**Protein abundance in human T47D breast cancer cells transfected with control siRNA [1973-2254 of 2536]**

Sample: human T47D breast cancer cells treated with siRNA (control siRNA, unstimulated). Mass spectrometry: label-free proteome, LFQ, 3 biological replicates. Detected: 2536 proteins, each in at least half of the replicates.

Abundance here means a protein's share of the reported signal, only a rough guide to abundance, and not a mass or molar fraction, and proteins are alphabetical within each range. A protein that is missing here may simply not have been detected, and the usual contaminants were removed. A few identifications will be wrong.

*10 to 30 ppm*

- AARS2
- ABCB7
- ADD3
- ADRM1
- AHNAK2
- AKAP12
- AKAP8
- ALCAM
- ALDH16A1
- ALDH4A1
- ANKHD1
- ANLN
- AP3M1
- ARHGEF1
- ARL6IP4
- ARMCX3
- ARPIN
- ATAD1
- ATG5
- ATP2B4
- ATP6AP1
- ATP6V0D1
- ATP6V1F
- AUP1
- B4GALNT2
- B4GALT1
- BAG1
- BCL2L13
- C9orf78
- CASP2
- CASP3
- CCDC43
- CD2BP2
- CDA
- CDC23
- CDC42BPB
- CDC42SE2
- CFAP298
- CHMP5
- CHP1
- CIAO1
- CNOT3
- COA6
- COG7
- COMMD2
- COMMD8
- COPS7A
- COPS7B
- CPD
- CPSF1
- CSTF2
- CSTF3
- DAP3
- DCK
- DCP1A
- DDI2
- DDRGK1
- DDX46
- DENR
- DHPS
- DNAJB4
- DNAJC11
- DNAJC21
- DNAJC5
- DNMBP
- DPH5
- DYNLT1
- EHHADH
- EIF2B1
- ELMO2
- EMC2
- EMC7
- EPB41
- EPHX2
- EXOC5
- EXOSC4
- EXOSC6
- F11R
- FAF1
- FAM107B
- FAM91A1
- FBL
- FRG1
- FTO
- GATAD2B
- GINS2
- GIPC1
- GLA
- GMPPB
- GMPR2
- GNAI2
- GNAI3
- GOLGA3
- GOLIM4
- GPD1L
- GPX4
- GPX8
- GTF2F1
- GTF3C5
- GTPBP10
- HAX1
- HNRNPLL
- HOOK1
- HP1BP3
- HPF1
- IPO8
- IRF2BP2
- IWS1
- KGD4
- KIF21A
- KLC2
- KLC3
- LAMTOR2
- LAMTOR3
- LARP7
- LAS1L
- LEMD3
- MACF1
- MAGT1
- MAPK14
- MAPRE2
- MCCC2
- MDN1
- MED15
- METAP1
- METAP2
- MIA3
- MIEN1
- MON2
- MPC2
- MPI
- MRPL11
- MRPL28
- MRPS27
- MRPS30
- MRPS34
- MRRF
- MSTO1
- MYPN
- NACC1
- NCK1
- NDUFA6
- NDUFA7
- NDUFB3
- NEK9
- NELFA
- NELFCD
- NENF
- NHERF2
- NHLRC2
- NIPSNAP3A
- NIT1
- NLE1
- NOB1
- NOL9
- NOP58
- NPTN
- NUB1
- NUBP2
- NUCB1
- NUDT9
- NUP107
- NUP153
- NUP54
- OAS3
- OSBPL8
- OSGEP
- P4HA2
- PAK1
- PARN
- PAXX
- PCYT1A
- PDE12
- PES1
- PEX14
- PGGT1B
- PI4K2A
- PIH1D1
- PIK3R4
- PIP4K2C
- PITHD1
- PKN1
- PKP3
- PNN
- POLD3
- POLR1C
- POLR2B
- PPIC
- PPIL4
- PPL
- PPP1R13L
- PPP2R5C
- PPP3CA
- PPP4C
- PPT2
- PRCC
- PRIM1
- PROCR
- PRRC2A
- PSMF1
- PSMG3
- PTK7
- PTP4A1
- PUS1
- QNG1
- QRICH1
- QTRT1
- RAB32
- RABGGTA
- RALA
- RAP1B/RAP1BL
- RBM10
- RDH13
- RELA
- RER1
- RHOG
- RIMKLB
- RNMT
- RPP30
- RRAGC/RRAGD
- RSL1D1
- RTF1
- RWDD1
- SAR1B
- SART1
- SCYL2
- SDAD1
- SDF2L1
- SDHAF2
- SEH1L
- SEPTIN8
- SETD3
- SIGMAR1
- SKIC2
- SKIC3
- SLC25A22/SLC25A18
- SLC30A1
- SMARCAD1
- SMNDC1
- SNX5
- SON
- SPAG9
- STXBP2
- SUPV3L1
- SYNJ2BP
- TATDN1
- TBC1D13
- TBCB
- TBRG4
- THOC3
- TIMM23/TIMM23B
- TM9SF3
- TMEM205
- TRA2B
- TSG101
- TTC4
- TXNRD2
- UBE2A
- UBE2O
- UBE2S
- UHRF1
- UPF2
- UQCC2
- URM1
- USP24
- USP47
- VAMP7
- VPS33B
- VPS45
- VRK1
- WAPL
- WASF2
- WASHC5
- WBP11
- WRNIP1
- XRCC1
- YIPF5
- YKT6
- YTHDF1
- YTHDF3
- ZNF185
- ZRANB2